## Pro-Arg

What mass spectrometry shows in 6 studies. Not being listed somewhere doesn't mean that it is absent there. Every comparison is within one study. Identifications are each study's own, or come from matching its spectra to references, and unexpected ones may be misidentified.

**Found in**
liver (Homo sapiens)  1 study
jejunum lumen (Homo sapiens)  1 study
A549 cells (Homo sapiens)  1 study
A549 cells (Homo sapiens with Rickettsia parkeri)  1 study
cecal contents (Mus musculus)  1 study
cecal contents (Mus musculus with Eggerthella lenta)  1 study
large intestine contents (Mus musculus)  1 study
large intestine contents (Mus musculus with Eggerthella lenta)  1 study
small intestine contents (Mus musculus)  1 study
small intestine contents (Mus musculus with Eggerthella lenta)  1 study

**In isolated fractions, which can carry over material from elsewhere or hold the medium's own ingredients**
cultured cells, culture medium (Eggerthella lenta)  1 study

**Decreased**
culture supernatant of Eggerthella lenta in defined EDM1 medium; AB8n2 culture vs uninoculated medium, both with 0 mM acetate at 50 h: 2.9-fold (n=3)
culture supernatant of Eggerthella lenta in defined EDM1 medium; 10 mM acetate vs 0 mM acetate in DSM 2243 cultures at 50 h: 2.2-fold (n=3)
culture supernatant of Eggerthella lenta in defined EDM1 medium; DSM 2243 culture vs uninoculated medium, both with 1 mM acetate at 50 h: 68-fold (n=3)
culture supernatant of Eggerthella lenta in defined EDM1 medium; AB8n2 culture vs uninoculated medium, both with 1 mM acetate at 50 h: 72-fold (n=3); this study has 5 more such comparisons
human feces; colorectal cancer vs healthy controls: 1.6-fold (n=30)
magnet-purified trophozoite-stage Plasmodium falciparum 3D7-infected human red blood cells; compound 25 vs DMSO: 2.1-fold (n=4)